**RPS20, Small ribosomal subunit protein uS10 in Macaca fascicularis**

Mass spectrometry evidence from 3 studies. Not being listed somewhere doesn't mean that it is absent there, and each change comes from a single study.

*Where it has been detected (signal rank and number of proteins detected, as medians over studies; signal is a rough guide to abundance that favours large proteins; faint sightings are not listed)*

  liver — rank 420 of 4300 (1 study)
  cerebral cortex — rank 750 of 5300 (1 study)
  spinal cord — rank 1200 of 5200 (1 study)

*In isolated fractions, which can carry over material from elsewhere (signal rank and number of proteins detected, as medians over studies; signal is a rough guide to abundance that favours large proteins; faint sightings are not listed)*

  cerebral cortex, synaptosomes — rank 620 of 7900 (1 study)